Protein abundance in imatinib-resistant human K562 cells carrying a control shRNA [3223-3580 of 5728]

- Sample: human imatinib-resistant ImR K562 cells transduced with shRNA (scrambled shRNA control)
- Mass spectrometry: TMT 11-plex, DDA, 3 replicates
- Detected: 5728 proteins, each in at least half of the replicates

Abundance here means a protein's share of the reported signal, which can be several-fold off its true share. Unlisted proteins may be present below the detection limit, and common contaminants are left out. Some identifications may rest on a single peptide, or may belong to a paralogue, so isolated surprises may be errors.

3223. TERF2 – Telomeric repeat-binding factor 2: 22 ppm
3224. IKBKB – Inhibitor of nuclear factor kappa-B kinase subunit beta: 22 ppm
3225. ARIH1 – E3 ubiquitin-protein ligase ARIH1: 22 ppm
3226. CDK5RAP1 – Mitochondrial tRNA methylthiotransferase CDK5RAP1: 22 ppm
3227. ODR4 – Protein odr-4 homolog: 22 ppm
3228. EHD2 – EH domain-containing protein 2: 22 ppm
3229. FIGNL1 – Fidgetin-like protein 1: 22 ppm
3230. POLR2J – DNA-directed RNA polymerase II subunit RPB11-a: 22 ppm
3231. YTHDC2 – 3'-5' RNA helicase YTHDC2: 22 ppm
3232. PGRMC1 – Membrane-associated progesterone receptor component 1: 22 ppm
3233. VPS45 – Vacuolar protein sorting-associated protein 45: 22 ppm
3234. PPOX – Protoporphyrinogen oxidase: 22 ppm
3235. OXSM – 3-oxoacyl-[acyl-carrier-protein] synthase, mitochondrial: 22 ppm
3236. SHC1 – SHC-transforming protein 1: 22 ppm
3237. ANXA4 – Annexin A4: 22 ppm
3238. CINP – Cyclin-dependent kinase 2-interacting protein: 22 ppm
3239. DBT – Lipoamide acyltransferase component of branched-chain alpha-keto acid dehydrogenase complex, mitochondrial: 22 ppm
3240. PEDS1 – Plasmanylethanolamine desaturase 1: 22 ppm
3241. BAG1 – BAG family molecular chaperone regulator 1: 22 ppm
3242. RCC1L – RCC1-like G exchanging factor-like protein: 22 ppm
3243. ZC3H4 – Zinc finger CCCH domain-containing protein 4: 22 ppm
3244. MED1 – Mediator of RNA polymerase II transcription subunit 1: 22 ppm
3245. KRI1 – Protein KRI1 homolog: 22 ppm
3246. NUSAP1 – Nucleolar and spindle-associated protein 1: 22 ppm
3247. PISD – Phosphatidylserine decarboxylase proenzyme, mitochondrial: 22 ppm
3248. POLR1E – DNA-directed RNA polymerase I subunit RPA49: 22 ppm
3249. BNIP1 – Vesicle transport protein SEC20: 22 ppm
3250. KEAP1 – Kelch-like ECH-associated protein 1: 22 ppm
3251. KIAA1210 – Acrosomal protein KIAA1210: 22 ppm
3252. PHACTR4 – Phosphatase and actin regulator 4: 22 ppm
3253. BCL2L13 – Bcl-2-like protein 13: 22 ppm
3254. DNAJB6 – DnaJ homolog subfamily B member 6: 22 ppm
3255. BRD8 – Bromodomain-containing protein 8: 22 ppm
3256. SNAPC4 – snRNA-activating protein complex subunit 4: 21 ppm
3257. DDA1 – DET1- and DDB1-associated protein 1: 21 ppm
3258. NT5C3B – 7-methylguanosine phosphate-specific 5'-nucleotidase: 21 ppm
3259. RFT1 – Man(5)GlcNAc(2)-PP-dolichol translocation protein RFT1: 21 ppm
3260. NR2F2 – COUP transcription factor 2: 21 ppm
3261. ARFGAP3 – ADP-ribosylation factor GTPase-activating protein 3: 21 ppm
3262. PTPN7 – Tyrosine-protein phosphatase non-receptor type 7: 21 ppm
3263. FN3KRP – Ketosamine-3-kinase: 21 ppm
3264. RAB11FIP1 – Rab11 family-interacting protein 1: 21 ppm
3265. MT-ATP6 – ATP synthase F(0) complex subunit a: 21 ppm
3266. DNAJB4 – DnaJ homolog subfamily B member 4: 21 ppm
3267. CHEK2 – Serine/threonine-protein kinase Chk2: 21 ppm
3268. GTF2H1 – General transcription factor IIH subunit 1: 21 ppm
3269. C4A – Complement C4-A: 21 ppm
3270. COG4 – Conserved oligomeric Golgi complex subunit 4: 21 ppm
3271. ST3GAL2 – CMP-N-acetylneuraminate-beta-galactosamide-alpha-2,3-sialyltransferase 2: 21 ppm
3272. MARCHF5 – E3 ubiquitin-protein ligase MARCHF5: 21 ppm
3273. PLCH1 – 1-phosphatidylinositol 4,5-bisphosphate phosphodiesterase eta-1: 21 ppm
3274. CAMK2G – Calcium/calmodulin-dependent protein kinase type II subunit gamma: 21 ppm
3275. CDC20 – Cell division cycle protein 20 homolog: 21 ppm
3276. PTK2B – Protein-tyrosine kinase 2-beta: 21 ppm
3277. GOLGA5 – Golgin subfamily A member 5: 21 ppm
3278. HLCS – Biotin--protein ligase: 21 ppm
3279. SIRT1 – NAD-dependent protein deacetylase sirtuin-1: 21 ppm
3280. DDX31 – ATP-dependent DNA helicase DDX31: 21 ppm
3281. ABL1 – Tyrosine-protein kinase ABL1: 21 ppm
3282. EXO1 – Exonuclease 1: 21 ppm
3283. PTK2 – Focal adhesion kinase 1: 21 ppm
3284. M6PR – Cation-dependent mannose-6-phosphate receptor: 21 ppm
3285. CYP20A1 – Cytochrome P450 20A1: 21 ppm
3286. ALDH1L2 – Mitochondrial 10-formyltetrahydrofolate dehydrogenase: 21 ppm
3287. NDRG3 – Protein NDRG3: 21 ppm
3288. WIZ – Protein Wiz: 21 ppm
3289. ERG28 – Ergosterol biosynthetic protein 28 homolog: 21 ppm
3290. TRIP4 – Activating signal cointegrator 1: 21 ppm
3291. SLC6A6 – Sodium- and chloride-dependent taurine transporter: 21 ppm
3292. FNTB – Protein farnesyltransferase subunit beta: 21 ppm
3293. USP16 – Ubiquitin carboxyl-terminal hydrolase 16: 21 ppm
3294. PEX6 – Peroxisomal ATPase PEX6: 21 ppm
3295. VPS25 – Vacuolar protein-sorting-associated protein 25: 21 ppm
3296. SPCS1 – Signal peptidase complex subunit 1: 21 ppm
3297. CNOT4 – CCR4-NOT transcription complex subunit 4: 21 ppm
3298. ZMYM4 – Zinc finger MYM-type protein 4: 21 ppm
3299. GGA3 – ADP-ribosylation factor-binding protein GGA3: 21 ppm
3300. ATP13A1 – Endoplasmic reticulum transmembrane helix translocase: 21 ppm
3301. TRAPPC1 – Trafficking protein particle complex subunit 1: 21 ppm
3302. URGCP – Up-regulator of cell proliferation: 21 ppm
3303. NCKAP1L – Nck-associated protein 1-like: 21 ppm
3304. CDCA5 – Sororin: 21 ppm
3305. UQCC2 – Ubiquinol-cytochrome c reductase complex assembly factor 2: 21 ppm
3306. FANCB – Fanconi anemia group B protein: 21 ppm
3307. METTL5 – rRNA N(6)-adenosine-methyltransferase METTL5: 21 ppm
3308. INTS11 – Integrator complex subunit 11: 21 ppm
3309. DTL – Denticleless protein homolog: 21 ppm
3310. ATP5ME – ATP synthase F(0) complex subunit e, mitochondrial: 21 ppm
3311. PPM1A – Protein phosphatase 1A: 21 ppm
3312. FBXO5 – F-box only protein 5: 21 ppm
3313. UXT – Protein UXT: 21 ppm
3314. COG7 – Conserved oligomeric Golgi complex subunit 7: 21 ppm
3315. ARHGAP5 – Rho GTPase-activating protein 5: 21 ppm
3316. DAXX – Death domain-associated protein 6: 21 ppm
3317. DUSP12 – Dual specificity protein phosphatase 12: 21 ppm
3318. ISOC2 – Isochorismatase domain-containing protein 2: 21 ppm
3319. AP1S2 – AP-1 complex subunit sigma-2: 21 ppm
3320. GATC – Glutamyl-tRNA(Gln) amidotransferase subunit C, mitochondrial: 21 ppm
3321. FUNDC2 – FUN14 domain-containing protein 2: 21 ppm
3322. HAUS4 – HAUS augmin-like complex subunit 4: 21 ppm
3323. MGAT2 – Alpha-1,6-mannosyl-glycoprotein 2-beta-N-acetylglucosaminyltransferase: 21 ppm
3324. SEC61G – Protein transport protein Sec61 subunit gamma: 21 ppm
3325. PSMD9 – 26S proteasome non-ATPase regulatory subunit 9: 21 ppm
3326. NTMT1 – N-terminal Xaa-Pro-Lys N-methyltransferase 1: 21 ppm
3327. TIMM8B – Mitochondrial import inner membrane translocase subunit Tim8 B: 21 ppm
3328. ACADS – Short-chain specific acyl-CoA dehydrogenase, mitochondrial: 21 ppm
3329. GCC2 – GRIP and coiled-coil domain-containing protein 2: 21 ppm
3330. ISG20L2 – Interferon-stimulated 20 kDa exonuclease-like 2: 21 ppm
3331. CDK11B – Cyclin-dependent kinase 11B: 20 ppm
3332. MGME1 – Mitochondrial genome maintenance exonuclease 1: 20 ppm
3333. SLC19A1 – Reduced folate transporter: 20 ppm
3334. FAHD1 – Oxaloacetate tautomerase FAHD1, mitochondrial: 20 ppm
3335. POGZ – Pogo transposable element with ZNF domain: 20 ppm
3336. ZNF346 – Zinc finger protein 346: 20 ppm
3337. USP36 – Ubiquitin carboxyl-terminal hydrolase 36: 20 ppm
3338. ATXN2 – Ataxin-2: 20 ppm
3339. ADAM10 – Disintegrin and metalloproteinase domain-containing protein 10: 20 ppm
3340. TRAPPC12 – Trafficking protein particle complex subunit 12: 20 ppm
3341. ABCB8 – Mitochondrial potassium channel ATP-binding subunit: 20 ppm
3342. BAG3 – BAG family molecular chaperone regulator 3: 20 ppm
3343. CAPN7 – Calpain-7: 20 ppm
3344. KNL1 – Outer kinetochore KNL1 complex subunit KNL1: 20 ppm
3345. BABAM1 – BRISC and BRCA1-A complex member 1: 20 ppm
3346. ATF7 – Cyclic AMP-dependent transcription factor ATF-7: 20 ppm
3347. PAXBP1 – PAX3- and PAX7-binding protein 1: 20 ppm
3348. CTU2 – Cytoplasmic tRNA 2-thiolation protein 2: 20 ppm
3349. IKBIP – Inhibitor of nuclear factor kappa-B kinase-interacting protein: 20 ppm
3350. NRM – Nurim: 20 ppm
3351. CCDC134 – Coiled-coil domain-containing protein 134: 20 ppm
3352. HERC2 – E3 ubiquitin-protein ligase HERC2: 20 ppm
3353. TGS1 – Trimethylguanosine synthase: 20 ppm
3354. VIPAS39 – Spermatogenesis-defective protein 39 homolog: 20 ppm
3355. NAA20 – N-alpha-acetyltransferase 20: 20 ppm
3356. SLC12A2 – Solute carrier family 12 member 2: 20 ppm
3357. AMPD3 – AMP deaminase 3: 20 ppm
3358. AP1S1 – AP-1 complex subunit sigma-1A: 20 ppm
3359. TNPO2 – Transportin-2: 20 ppm
3360. DGCR8 – Microprocessor complex subunit DGCR8: 20 ppm
3361. NAT14 – Probable N-acetyltransferase 14: 20 ppm
3362. GAK – Cyclin-G-associated kinase: 20 ppm
3363. MRPS30 – Large ribosomal subunit protein mL65: 20 ppm
3364. STRIP1 – Striatin-interacting protein 1: 20 ppm
3365. TOR4A – Torsin-4A: 20 ppm
3366. COQ3 – Ubiquinone biosynthesis O-methyltransferase, mitochondrial: 20 ppm
3367. RP1 – Oxygen-regulated protein 1: 20 ppm
3368. OSTC – Oligosaccharyltransferase complex subunit OSTC: 20 ppm
3369. CEP97 – Centrosomal protein of 97 kDa: 20 ppm
3370. ERLIN1 – Erlin-1: 20 ppm
3371. LRCH4 – Leucine-rich repeat and calponin homology domain-containing protein 4: 20 ppm
3372. DICER1 – Endoribonuclease Dicer: 20 ppm
3373. MKLN1 – Muskelin: 20 ppm
3374. OXNAD1 – Oxidoreductase NAD-binding domain-containing protein 1: 20 ppm
3375. C2orf49 – Ashwin: 20 ppm
3376. PGGT1B – Geranylgeranyl transferase type-1 subunit beta: 20 ppm
3377. CMSS1 – Protein CMSS1: 20 ppm
3378. POP4 – Ribonuclease P protein subunit p29: 20 ppm
3379. OSBPL6 – Oxysterol-binding protein-related protein 6: 20 ppm
3380. MCAT – Malonyl-CoA-acyl carrier protein transacylase, mitochondrial: 20 ppm
3381. BRAT1 – Integrator complex assembly factor BRAT1: 20 ppm
3382. TEFM – Transcription elongation factor, mitochondrial: 20 ppm
3383. ABHD5 – 1-acylglycerol-3-phosphate O-acyltransferase ABHD5: 20 ppm
3384. TPM1 – Tropomyosin alpha-1 chain: 20 ppm
3385. CLPB – Mitochondrial disaggregase: 20 ppm
3386. ALKBH5 – RNA demethylase ALKBH5: 20 ppm
3387. PMF1 – Polyamine-modulated factor 1: 20 ppm
3388. AARSD1 – Alanyl-tRNA editing protein Aarsd1: 20 ppm
3389. MED17 – Mediator of RNA polymerase II transcription subunit 17: 20 ppm
3390. MOB2 – MOB kinase activator 2: 20 ppm
3391. TBC1D22B – TBC1 domain family member 22B: 20 ppm
3392. PHF3 – PHD finger protein 3: 20 ppm
3393. GLB1 – Beta-galactosidase: 20 ppm
3394. SEC24B – Protein transport protein Sec24B: 20 ppm
3395. RPUSD4 – Pseudouridylate synthase RPUSD4, mitochondrial: 20 ppm
3396. CERS6 – Ceramide synthase 6: 20 ppm
3397. SPTY2D1 – Protein SPT2 homolog: 20 ppm
3398. CALCOCO2 – Calcium-binding and coiled-coil domain-containing protein 2: 20 ppm
3399. BICD2 – Protein bicaudal D homolog 2: 20 ppm
3400. SKP2 – S-phase kinase-associated protein 2: 20 ppm
3401. KDM6A – Lysine-specific demethylase 6A: 20 ppm
3402. NDUFA11 – NADH dehydrogenase [ubiquinone] 1 alpha subcomplex subunit 11: 20 ppm
3403. TMEM245 – Transmembrane protein 245: 19 ppm
3404. RFK – Riboflavin kinase: 19 ppm
3405. DCP1A – mRNA-decapping enzyme 1A: 19 ppm
3406. EXD2 – Exonuclease 3'-5' domain-containing protein 2: 19 ppm
3407. NOVA2 – RNA-binding protein Nova-2: 19 ppm
3408. AURKA – Aurora kinase A: 19 ppm
3409. STRN – Striatin: 19 ppm
3410. KLHDC3 – Kelch domain-containing protein 3: 19 ppm
3411. RSRC1 – Serine/Arginine-related protein 53: 19 ppm
3412. RPRD1A – Regulation of nuclear pre-mRNA domain-containing protein 1A: 19 ppm
3413. DENND10 – DENN domain-containing protein 10: 19 ppm
3414. RTL8C – Retrotransposon Gag-like protein 8C: 19 ppm
3415. TAF2 – Transcription initiation factor TFIID subunit 2: 19 ppm
3416. DESI1 – Desumoylating isopeptidase 1: 19 ppm
3417. INTS9 – Integrator complex subunit 9: 19 ppm
3418. CTDSPL2 – CTD small phosphatase-like protein 2: 19 ppm
3419. BRD2 – Bromodomain-containing protein 2: 19 ppm
3420. BRD7 – Bromodomain-containing protein 7: 19 ppm
3421. MON1B – Vacuolar fusion protein MON1 homolog B: 19 ppm
3422. TOR1AIP2 – Torsin-1A-interacting protein 2: 19 ppm
3423. KIF21A – Kinesin-like protein KIF21A: 19 ppm
3424. SNUPN – Snurportin-1: 19 ppm
3425. NUBP2 – Cytosolic Fe-S cluster assembly factor NUBP2: 19 ppm
3426. STX8 – Syntaxin-8: 19 ppm
3427. MED24 – Mediator of RNA polymerase II transcription subunit 24: 19 ppm
3428. FLCN – Folliculin: 19 ppm
3429. STRN3 – Striatin-3: 19 ppm
3430. ERBIN – Erbin: 19 ppm
3431. SSU72 – RNA polymerase II subunit A C-terminal domain phosphatase SSU72: 19 ppm
3432. SEL1L – Protein sel-1 homolog 1: 19 ppm
3433. SLC52A2 – Solute carrier family 52, riboflavin transporter, member 2: 19 ppm
3434. STAMBP – STAM-binding protein: 19 ppm
3435. GPN1 – GPN-loop GTPase 1: 19 ppm
3436. TRAPPC5 – Trafficking protein particle complex subunit 5: 19 ppm
3437. HERC4 – Probable E3 ubiquitin-protein ligase HERC4: 19 ppm
3438. MT-ND5 – NADH-ubiquinone oxidoreductase chain 5: 19 ppm
3439. RPRD2 – Regulation of nuclear pre-mRNA domain-containing protein 2: 19 ppm
3440. ZC3H7B – Zinc finger CCCH domain-containing protein 7B: 19 ppm
3441. TNFAIP2 – Tumor necrosis factor alpha-induced protein 2: 19 ppm
3442. PC – Pyruvate carboxylase, mitochondrial: 19 ppm
3443. VPS13C – Intermembrane lipid transfer protein VPS13C: 19 ppm
3444. TRMT6 – tRNA (adenine(58)-N(1))-methyltransferase non-catalytic subunit TRM6: 19 ppm
3445. ADD2 – Beta-adducin: 19 ppm
3446. ZC3H8 – Zinc finger CCCH domain-containing protein 8: 19 ppm
3447. TTC9C – Tetratricopeptide repeat protein 9C: 19 ppm
3448. LNPEP – Leucyl-cystinyl aminopeptidase: 19 ppm
3449. GM2A – Ganglioside GM2 activator: 19 ppm
3450. ACBD3 – Golgi resident protein GCP60: 19 ppm
3451. UBE2Z – Ubiquitin-conjugating enzyme E2 Z: 19 ppm
3452. SHTN1 – Shootin-1: 19 ppm
3453. PARL – Presenilin-associated rhomboid-like protein, mitochondrial: 19 ppm
3454. TIMMDC1 – Complex I assembly factor TIMMDC1, mitochondrial: 19 ppm
3455. DCAF8 – DDB1- and CUL4-associated factor 8: 19 ppm
3456. SLC25A12 – Electrogenic aspartate/glutamate antiporter SLC25A12, mitochondrial: 19 ppm
3457. PUS7L – Pseudouridylate synthase PUS7L: 19 ppm
3458. CBFA2T3 – Protein CBFA2T3: 19 ppm
3459. METTL3 – N(6)-adenosine-methyltransferase catalytic subunit METTL3: 19 ppm
3460. PEX3 – Peroxisomal biogenesis factor 3: 19 ppm
3461. PI4KB – Phosphatidylinositol 4-kinase beta: 19 ppm
3462. MVD – Diphosphomevalonate decarboxylase: 19 ppm
3463. CHRAC1 – Chromatin accessibility complex protein 1: 18 ppm
3464. CEP290 – Centrosomal protein of 290 kDa: 18 ppm
3465. MACO1 – Macoilin: 18 ppm
3466. RIOK3 – Serine/threonine-protein kinase RIO3: 18 ppm
3467. COMMD10 – COMM domain-containing protein 10: 18 ppm
3468. MAGEA6 – Melanoma-associated antigen 6: 18 ppm
3469. RNF214 – RING finger protein 214: 18 ppm
3470. TIMELESS – Protein timeless homolog: 18 ppm
3471. RAD51 – DNA repair protein RAD51 homolog 1: 18 ppm
3472. MMAB – Corrinoid adenosyltransferase MMAB: 18 ppm
3473. CDCA2 – Cell division cycle-associated protein 2: 18 ppm
3474. EBP – 3-beta-hydroxysteroid-Delta(8),Delta(7)-isomerase: 18 ppm
3475. GOLGA7 – Golgin subfamily A member 7: 18 ppm
3476. TWF1 – Twinfilin-1: 18 ppm
3477. SAMD1 – Sterile alpha motif domain-containing protein 1: 18 ppm
3478. SEPTIN6 – Septin-6: 18 ppm
3479. FOXK2 – Forkhead box protein K2: 18 ppm
3480. AKAP1 – A-kinase anchor protein 1, mitochondrial: 18 ppm
3481. RNF20 – E3 ubiquitin-protein ligase BRE1A: 18 ppm
3482. CPD – Carboxypeptidase D: 18 ppm
3483. EXOC8 – Exocyst complex component 8: 18 ppm
3484. DUSP3 – Dual specificity protein phosphatase 3: 18 ppm
3485. NCOA5 – Nuclear receptor coactivator 5: 18 ppm
3486. PPP3R1 – Calcineurin subunit B type 1: 18 ppm
3487. RHAG – Ammonium transporter Rh type A: 18 ppm
3488. SLC25A40 – Mitochondrial glutathione transporter SLC25A40: 18 ppm
3489. CDC40 – Pre-mRNA-processing factor 17: 18 ppm
3490. UBAP2 – Ubiquitin-associated protein 2: 18 ppm
3491. AURKB – Aurora kinase B: 18 ppm
3492. LYRM4 – LYR motif-containing protein 4: 18 ppm
3493. MADD – MAP kinase-activating death domain protein: 18 ppm
3494. VMA21 – Vacuolar ATPase assembly integral membrane protein VMA21: 18 ppm
3495. ZNF687 – Zinc finger protein 687: 18 ppm
3496. MYCBP – c-Myc-binding protein: 18 ppm
3497. ZNF800 – Zinc finger protein 800: 18 ppm
3498. RMC1 – Regulator of MON1-CCZ1 complex: 18 ppm
3499. UBE2E3 – Ubiquitin-conjugating enzyme E2 E3: 18 ppm
3500. RABIF – Guanine nucleotide exchange factor MSS4: 18 ppm
3501. MIB1 – E3 ubiquitin-protein ligase MIB1: 18 ppm
3502. CETN2 – Centrin-2: 18 ppm
3503. CDKN2AIP – CDKN2A-interacting protein: 18 ppm
3504. HAGH – Hydroxyacylglutathione hydrolase, mitochondrial: 18 ppm
3505. TIMM13 – Mitochondrial import inner membrane translocase subunit Tim13: 18 ppm
3506. NCK2 – Cytoplasmic protein NCK2: 18 ppm
3507. PFKFB4 – 6-phosphofructo-2-kinase/fructose-2,6-bisphosphatase 4: 18 ppm
3508. CCDC137 – Coiled-coil domain-containing protein 137: 18 ppm, found in 2 of 3
3509. GET4 – Golgi to ER traffic protein 4 homolog: 18 ppm
3510. GINS2 – DNA replication complex GINS protein PSF2: 18 ppm
3511. THNSL1 – Threonine synthase-like 1: 18 ppm
3512. VPS39 – Vam6/Vps39-like protein: 18 ppm
3513. RAB24 – Ras-related protein Rab-24: 18 ppm
3514. ARFIP2 – Arfaptin-2: 18 ppm
3515. RMND5A – E3 ubiquitin-protein transferase RMND5A: 18 ppm
3516. SUN1 – SUN domain-containing protein 1: 18 ppm
3517. C5orf22 – UPF0489 protein C5orf22: 18 ppm
3518. RPS6KB2 – Ribosomal protein S6 kinase beta-2: 18 ppm
3519. TUBGCP3 – Gamma-tubulin complex component 3: 18 ppm
3520. NEDD4L – E3 ubiquitin-protein ligase NEDD4-like: 18 ppm
3521. LENG8 – Leukocyte receptor cluster member 8: 18 ppm
3522. TBPL1 – TATA box-binding protein-like 1: 18 ppm
3523. SLC25A17 – Peroxisomal membrane protein PMP34: 18 ppm
3524. ABHD11 – sn-1-specific diacylglycerol lipase ABHD11: 18 ppm
3525. LRCH3 – DISP complex protein LRCH3: 18 ppm
3526. UBE2B – Ubiquitin-conjugating enzyme E2 B: 18 ppm
3527. CHTOP – Chromatin target of PRMT1 protein: 18 ppm
3528. TP53BP2 – Apoptosis-stimulating of p53 protein 2: 18 ppm
3529. ARID4B – AT-rich interactive domain-containing protein 4B: 18 ppm
3530. FAM118B – Protein FAM118B: 18 ppm
3531. INTS4 – Integrator complex subunit 4: 18 ppm
3532. VRK3 – Serine/threonine-protein kinase VRK3: 18 ppm
3533. E2F4 – Transcription factor E2F4: 18 ppm
3534. DNAJC21 – DnaJ homolog subfamily C member 21: 17 ppm
3535. GTF3C2 – General transcription factor 3C polypeptide 2: 17 ppm
3536. HMCES – Abasic site processing protein HMCES: 17 ppm
3537. UBE2J1 – Ubiquitin-conjugating enzyme E2 J1: 17 ppm
3538. KDM5C – Lysine-specific demethylase 5C: 17 ppm
3539. FBXO4 – F-box only protein 4: 17 ppm
3540. METTL2B – tRNA N(3)-cytidine methyltransferase METTL2B: 17 ppm
3541. INTS14 – Integrator complex subunit 14: 17 ppm
3542. PDPK1 – 3-phosphoinositide-dependent protein kinase 1: 17 ppm
3543. TRNAU1AP – tRNA selenocysteine 1-associated protein 1: 17 ppm
3544. MSH3 – DNA mismatch repair protein Msh3: 17 ppm
3545. EHMT1 – Histone-lysine N-methyltransferase EHMT1: 17 ppm
3546. KLC2 – Kinesin light chain 2: 17 ppm
3547. VPS35L – VPS35 endosomal protein-sorting factor-like: 17 ppm
3548. CBX8 – Chromobox protein homolog 8: 17 ppm
3549. FOXK1 – Forkhead box protein K1: 17 ppm
3550. TIA1 – Cytotoxic granule associated RNA binding protein TIA1: 17 ppm
3551. ARL15 – ADP-ribosylation factor-like protein 15: 17 ppm
3552. TAF7 – Transcription initiation factor TFIID subunit 7: 17 ppm
3553. ARRB1 – Beta-arrestin-1: 17 ppm
3554. MINDY3 – Ubiquitin carboxyl-terminal hydrolase MINDY-3: 17 ppm
3555. PRKCD – Protein kinase C delta type: 17 ppm
3556. SPG11 – Spatacsin: 17 ppm
3557. SIGMAR1 – Sigma non-opioid intracellular receptor 1: 17 ppm
3558. SOS1 – Son of sevenless homolog 1: 17 ppm
3559. COQ8A – Atypical kinase COQ8A, mitochondrial: 17 ppm
3560. PALS2 – Protein PALS2: 17 ppm
3561. TIMM29 – Mitochondrial import inner membrane translocase subunit Tim29: 17 ppm
3562. MAN2A1 – Alpha-mannosidase 2: 17 ppm
3563. TBC1D10B – TBC1 domain family member 10B: 17 ppm
3564. RAB9A – Ras-related protein Rab-9A: 17 ppm
3565. GFM2 – Ribosome-releasing factor 2, mitochondrial: 17 ppm
3566. CD2BP2 – CD2 antigen cytoplasmic tail-binding protein 2: 17 ppm
3567. PTTG1 – Securin: 17 ppm
3568. RHOT1 – Mitochondrial Rho GTPase 1: 17 ppm
3569. STRN4 – Striatin-4: 17 ppm
3570. KCTD15 – BTB/POZ domain-containing protein KCTD15: 17 ppm
3571. DNAJC17 – DnaJ homolog subfamily C member 17: 17 ppm
3572. RREB1 – Ras-responsive element-binding protein 1: 17 ppm
3573. EML3 – Echinoderm microtubule-associated protein-like 3: 17 ppm
3574. MIEF1 – Mitochondrial ribosome and complex I assembly factor AltMIEF1: 17 ppm
3575. BCR – Breakpoint cluster region protein: 17 ppm
3576. EMC2 – ER membrane protein complex subunit 2: 17 ppm
3577. EIF4E2 – Eukaryotic translation initiation factor 4E type 2: 17 ppm
3578. HBQ1 – Hemoglobin subunit theta-1: 17 ppm
3579. ARHGAP35 – Rho GTPase-activating protein 35: 17 ppm
3580. SMAD4 – Mothers against decapentaplegic homolog 4: 17 ppm